FAM234B (Protein FAM234B), Homo sapiens [A2RU67]

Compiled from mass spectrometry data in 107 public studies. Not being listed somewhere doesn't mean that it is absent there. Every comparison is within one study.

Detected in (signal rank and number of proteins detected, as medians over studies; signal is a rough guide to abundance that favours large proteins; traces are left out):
* Ewing sarcoma cells — rank 2300 of 7300 (1 study)
* SeAx cells — rank 1800 of 3500 (1 study)
* dentate gyrus — rank 2500 of 4900 (1 study)
* prefrontal cortex — rank 3600 of 8500 (1 study)
* NCI-H660 cells — rank 3800 of 9500 (1 study)
* T-REx-293 cells — rank 3700 of 8900 (1 study)
* pancreatic neuroendocrine neoplasm — rank 3300 of 7000 (1 study)
* cerebral cortex — rank 3100 of 6100 (2 studies, 2800 to 3400)
* blastocyst — rank 3100 of 5800 (1 study)
* Flp-In T-REx 293 cells — rank 4000 of 8300 (1 study)
* 2-cell embryo — rank 3600 of 6100 (1 study)
* germinal vesicle oocytes — rank 3600 of 6000 (1 study)
* induced neurons — rank 4200 of 8000 (2 studies, 2800 to 5600)
* Huh7 cells — rank 4000 of 7200 (1 study)
* MCF-7 cells — rank 4100 of 7400 (5 studies, 2300 to 5400)
* TT cells — rank 4300 of 8100 (1 study)
* VCaP cells — rank 4100 of 7100 (1 study)
* COR-L24 cells — rank 4500 of 8500 (1 study)
* HEK293 cells — rank 4600 of 8800 (6 studies, 3300 to 6900)
* induced pluripotent stem cells — rank 4700 of 8700 (4 studies, 1900 to 6300)
* VL-17A cells — rank 3900 of 6100 (1 study)
* LPS141 cells — rank 4100 of 6600 (1 study)
* granulosa cells — rank 3800 of 5700 (1 study)
* Jurkat cells — rank 4400 of 7500 (1 study)
* Flp-In 293 cells — rank 4400 of 7700 (1 study)
* SaOS-2 cells — rank 4200 of 7000 (1 study)
* MelJuSo cells — rank 4200 of 6700 (1 study)
* pancreatic islets — rank 4300 of 6900 (1 study)
* A673 cells — rank 4100 of 6300 (1 study)
* cortical organoids — rank 4100 of 6100 (1 study)
* HAP1 cells — rank 4500 of 7100 (1 study)
* LNCaP cells — rank 5000 of 8800 (1 study)
* SK-N-BE(2) cells — rank 4800 of 7600 (1 study)
* medulloblastoma — rank 5000 of 8200 (1 study)
* white matter — rank 4600 of 6900 (1 study)
* medulloblastoma tumor — rank 5100 of 8300 (1 study)
* hippocampal graft (Homo sapiens with Mus musculus) — rank 4900 of 7600 (1 study)
* A375 cells — rank 4800 of 7400 (2 studies, 4400 to 5300)
* lymphoma cell lines — rank 5400 of 9100 (1 study)
* CD4+ T cells — rank 5000 of 7700 (1 study)
* HEK293T cells — rank 4800 of 7200 (3 studies, 3200 to 6400)
* HFFF2 cells (Homo sapiens with Human betaherpesvirus 5) — rank 4700 of 6800 (1 study)
* KYSE-270 cells — rank 5200 of 8300 (1 study)
* PSN1 cells — rank 5400 of 8900 (1 study)
* PANC-1 cells — rank 5400 of 8600 (1 study)
* HMy2.C1R cells — rank 5200 of 7700 (1 study)
* D283 Med cells — rank 5900 of 9600 (1 study)
* iPSC-derived dopaminergic neurons — rank 5700 of 8800 (1 study)
* HFFF-TERT fibroblasts (Homo sapiens with Human betaherpesvirus 5) — rank 5400 of 7800 (1 study)
* HT-1080 cells — rank 5800 of 8500 (2 studies, 5500 to 6000)
* embryoid bodies — rank 6200 of 9500 (1 study)
* iPSC-derived macrophages — rank 6200 of 9100 (1 study)
* iPSC-derived cardiomyocytes — rank 7300 of 11000 (1 study)
* Merkel cell carcinoma xenograft tumor (Homo sapiens with Mus musculus) — rank 7200 of 11000 (1 study)

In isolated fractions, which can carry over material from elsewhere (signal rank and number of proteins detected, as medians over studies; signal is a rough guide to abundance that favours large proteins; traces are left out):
* HEK293T cells, lysosomes — rank 430 of 2700 (1 study)
* plasma cells, cell surface — rank 810 of 3500 (1 study)
* LAPC-4 cells, extracellular vesicles — rank 1600 of 5600 (1 study)
* A549 cells, late endosomes (Homo sapiens with Influenza A virus) — rank 2000 of 7200 (1 study)

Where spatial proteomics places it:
* lysosome — U2OS cells

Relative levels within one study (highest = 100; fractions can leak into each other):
* HCC1187 cells 100, LCC2 cells 54, BT-549 cells 50, HCC1569 cells 41, down to MCF7 cells 24
* HCC38 cells 100, BT-20 cells 67, HCC1143 cells 63, MCF7 cells 62, down to CAL-51 cells 35
* HCC2157 cells 100, BT-549 cells 69, MDA-MB-231 cells 63, HCC1937 cells 47, down to MDA-MB-468 cells 28
* SUP-B15 cells cell surface 100, BV-173 cells cell surface 73, TOM-1 cells cell surface 72, SEM cells cell surface 50, down to RS4;11 cells cell surface 26
* TT cells 100, COR-L24 cells 95, KYSE-270 cells 50, SU.86.86 cells 4
* fractions of HEK293T cells: REEP5-positive ER membrane vesicles 100, microsomes 33, whole 7

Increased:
* TGS1 knockdown vs control shRNA [human acute myeloid leukaemia cells]: 1.5-fold (n=3)
* cortical organoids (IDMA medium) vs undifferentiated iPSCs [10-week cortical organoids differentiated from human induced pluripotent stem cells vs human induced pluripotent stem cells (UCLiOO017-A-1 line)]: 2-fold (n=3)
* Torin plus ATR inhibitor vs Torin alone [cultured human cells (FamC set)]: 1.3-fold (n=4)
* chloroquine vs untreated [human Hap1 cells]: 3.1-fold (n=2)
* chloroquine vs untreated, both DDI2 knockout [human Hap1 cells]: 4-fold (n=2)
* chronic heat stress 39 °C for 1 day vs 37 °C, Hsp90α knockout [human HEK293T cells]: 1.8-fold (n=3)
* chronic heat stress 39 °C for 4 days vs 37 °C, Hsp90α knockout [human HEK293T cells]: 1.8-fold (n=3)
* MG132 vs DMSO in cysteine-free medium [human HEK293T cells]: 2-fold (n=4)
* vaccinia virus infection (18 h) vs mock [human HFFF-TERT fibroblasts, cell-surface glycoprotein enrichment]: 3.6-fold (n=2)
* Ngn2-induced neurons (18 days) vs hiPSCs [human hiPSC-derived Ngn2-induced neurons vs human hiPSCs]: 3.1-fold (n=2)
* ATG12 knockout vs wild type [day-12 induced neurons derived from human H9 embryonic stem cells]: 1.4-fold (n=3)
* ATP6V1E1 knockdown vs non-targeting control [lysosomes isolated by Lyso-IP from human K562 CRISPRi cells (total lysosomal extract)]: 3.6-fold (n=3)
* 10 nM R1881 vs ethanol vehicle [human LNCaP cells grown in charcoal-stripped serum medium]: 2-fold (n=3)
* CL1-5 cell line vs CL1-0 cell line [membrane proteins from human lung adenocarcinoma cell lines]: 1.8-fold (n=3)
* STARD7 shRNA knockdown vs control shRNA [human MCF7 breast cancer cells]: 2.3-fold (n=3)
* DOT1L inhibitor plus EZH2 inhibitor vs DMSO [human OCI-Ly18 diffuse large B cell lymphoma cells]: 1.7-fold (n=4)
* EZH2 inhibitor vs DMSO [human OCI-Ly7 diffuse large B cell lymphoma cells]: 1.9-fold (n=4)
* EZH2 inhibitor vs DMSO [human OCI-Ly8 diffuse large B cell lymphoma cells]: 1.8-fold (n=4)
* DOT1L inhibitor plus EZH2 inhibitor vs DMSO [human OCI-Ly8 diffuse large B cell lymphoma cells]: 1.6-fold (n=4)
* retinoic acid in 10% FBS for 6 days vs undifferentiated [human SH-SY5Y neuroblastoma cells]: 2.4-fold (n=3)
* retinoic acid then retinoic acid plus TPA in 10% FBS for 6 days vs undifferentiated [human SH-SY5Y neuroblastoma cells]: 2.1-fold (n=3)
* retinoic acid in 3% FBS for 6 days vs undifferentiated [human SH-SY5Y neuroblastoma cells]: 2.7-fold (n=3)
* differentiation for 10 days vs undifferentiated, wild type [human SH-SY5Y neuroblastoma cells]: 1.9-fold (n=3)
* DOT1L inhibitor plus EZH2 inhibitor vs DMSO [human SU-DHL-6 diffuse large B cell lymphoma cells]: 1.6-fold (n=4)
* CPSF6 knockdown vs non-silencing control, both at 39 °C [human U-2 OS osteosarcoma cells]: quantified only in CPSF6 KD 39 °C (n=4)
* DON plus prostratin vs untreated [human U937 promonocytic cells]: 1.4-fold (n=3)
* TBXT-inhibiting DARPin D4 vs control DARPin E3_5, both with IGFBP3 knockout [human UM-Chor1 chordoma cells expressing Cas9]: 2.2-fold (n=3)

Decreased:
* gefitinib (48 h) vs untreated, both with control siRNA [human A431 epidermoid carcinoma cells]: 1.5-fold (n=3)
* STBD1 siRNA knockdown vs control siRNA [human clear cell renal cell carcinoma (ccRCC) cell line cells]: 1.8-fold (n=3)
* embryoid body differentiation vs undifferentiated stem cells [embryoid bodies differentiated from human HS980 embryonic stem cells vs human HS980 embryonic stem cells]: 1.3-fold (n=3)
* COX6B1 knockout vs wild type [human HEK293 cells]: 1.7-fold (n=3)
* hypoxia (1% O2, 1 week) vs normoxia (21% O2) [human HEK293 wild-type cells]: 1.8-fold (n=3)
* FOXRED1 knockout vs wild type [human HEK293T cells]: 1.9-fold (n=3)
* DMAG-17 (3 days) vs untreated [proliferative early-passage human IMR90 lung fibroblasts]: 1.5-fold (n=3)
* induced hepatocytes vs iPSCs, both control [induced hepatocytes differentiated from human iPSCs in culture vs human induced pluripotent stem cells]: quantified only in iPSC control (n=5)
* day 1 vs day 0 of neuronal differentiation [H9 human embryonic stem cells differentiating into induced neurons by NGN2 induction]: 1.4-fold (n=2)
* day 2 vs day 0 of neuronal differentiation [H9 human embryonic stem cells differentiating into induced neurons by NGN2 induction]: 1.4-fold (n=2)
* day 4 vs day 0 of neuronal differentiation [H9 human embryonic stem cells differentiating into induced neurons by NGN2 induction]: 2.4-fold (n=2)
* day 6 vs day 0 of neuronal differentiation [H9 human embryonic stem cells differentiating into induced neurons by NGN2 induction]: 2-fold (n=2)
* day 8 vs day 0 of neuronal differentiation [H9 human embryonic stem cells differentiating into induced neurons by NGN2 induction]: 1.7-fold (n=2)
* iPSC-derived endothelial cells (day 21) vs undifferentiated iPSCs [human iPSC-derived endothelial cells vs human induced pluripotent stem cells]: quantified only in iPSC (n=3)
* day 17 of differentiation vs day 0 [human induced pluripotent stem cells differentiated into keratinocytes in culture]: 2-fold (n=5)
* doxycycline-induced CDS2 knockout vs DMSO vehicle [human OMM2.5 uveal melanoma cells expressing Cas9 with a doxycycline-inducible CDS2 sgRNA]: 1.7-fold (n=3)
* 5 uM brequinar (7 days) vs DMSO [human PaTu-8902 pancreatic cancer cells]: 1.4-fold (n=3)
* CTCF degradation by IAA (48 h) vs untreated [human SEM B-cell acute lymphoblastic leukemia cells carrying an auxin-inducible degron on CTCF]: 1.3-fold (n=3)

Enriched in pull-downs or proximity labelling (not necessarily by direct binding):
* anti-PD-L1 proximity biotinylation pull-down vs IgG1 isotype control [streptavidin pull-downs of surface proximity-biotinylated proteins from human BLM melanoma cells]: 3.1-fold (n=3)
* Kir2.1 Δ314-315 mutant BioID vs transmembrane control BioID [BirA*-FLAG bait BioID streptavidin pull-downs from human Flp-In T-REx 293 cells]: quantified only in Kir2.1 mutant (n=3)
* EMC1-myc (Bpa variants) pull-down vs empty vector control [anti-myc pull-downs from human HEK293T cells]: quantified only in EMC1-myc Bpa (n=4)
* TurboID-TMEM120A vs TurboID-NES [streptavidin pull-downs from ER membrane fractions of human HEK293T cells treated with oleic acid]: 12-fold (n=3)
* endocytosed biotinylated capture vs control capture, normoxia [streptavidin pull-downs from human U87MG glioma cells]: 2.5-fold (n=3)
* endocytosed biotinylated capture vs control capture, hypoxia [streptavidin pull-downs from human U87MG glioma cells]: 3.5-fold (n=3)

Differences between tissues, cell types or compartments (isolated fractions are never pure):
* density fraction 4 (endo-lysosomal-enriched EVs) vs fraction 1 (plasma membrane-enriched EVs) [extracellular vesicles isolated by density gradient from postmortem brain tissue of individuals with Alzheimer's disease]: 2.8-fold higher (n=8)
* density fraction 7 (mitochondria-enriched EVs) vs fraction 4 (endo-lysosomal-enriched EVs) [extracellular vesicles isolated by density gradient from postmortem brain tissue of individuals with Alzheimer's disease]: 1.6-fold lower (n=8)
* MoVes vs small EVs [extracellular vesicles from human MDA-MB-231 breast cancer cells]: 2.5-fold higher (n=3)
* nucleus vs cytosol [human neural stem cells]: 1.6-fold lower (n=4)

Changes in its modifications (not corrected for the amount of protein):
* S30 phosphorylation (A2RU67): SARS-CoV-2 infection (24 h) vs mock [human A549-ACE2 cells]: 3.6-fold lower (n=3)
* S30 and/or S33 phosphorylation (A2RU67): CT45 siRNA vs control siRNA, untreated [human 59M ovarian cancer cells]: 2-fold lower (n=4)
* S33 phosphorylation (A2RU67): SARS-CoV-2 infection (24 h) vs mock [human A549-ACE2 cells]: 3.6-fold lower (n=3)
* S62 phosphorylation (A2RU67): 10 µM L41 (72 h) vs untreated [human U251 glioblastoma cells]: 1.5-fold lower (n=4)